## Dmel\CG10418 – U6 snRNA-associated Sm-like protein LSm2, Drosophila melanogaster

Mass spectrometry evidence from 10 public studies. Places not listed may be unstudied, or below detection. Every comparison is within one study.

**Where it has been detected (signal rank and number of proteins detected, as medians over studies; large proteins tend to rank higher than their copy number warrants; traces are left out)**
S2 cells (Drosophila melanogaster with Cricket paralysis virus) — rank 680 of 1400 (1 study)
S2 cells — rank 700 of 1400 (1 study)
midgut — rank 1700 of 2400 (1 study)
prepupa — rank 3400 of 6900 (1 study)
head — rank 3100 of 5300 (3 studies, 2200 to 3200)
testis — rank 3500 of 5700 (1 study)

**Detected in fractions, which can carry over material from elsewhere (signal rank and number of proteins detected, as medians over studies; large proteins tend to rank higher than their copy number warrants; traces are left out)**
embryo, nucleus — rank 520 of 3600 (1 study)
L2-4 cells, chromatin — rank 590 of 3400 (1 study)
L2-4 cells, soluble nuclear extract — rank 720 of 3800 (1 study)
L2-4 cells, cytoplasm — rank 770 of 3300 (1 study)
L2-4 cells, membranes — rank 1100 of 3900 (1 study)

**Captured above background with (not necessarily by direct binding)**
oligo-dT polyA+ RNA pull-downs from Drosophila S2 cells | UV crosslinked vs non-crosslinked | quantified only in UV (n=3)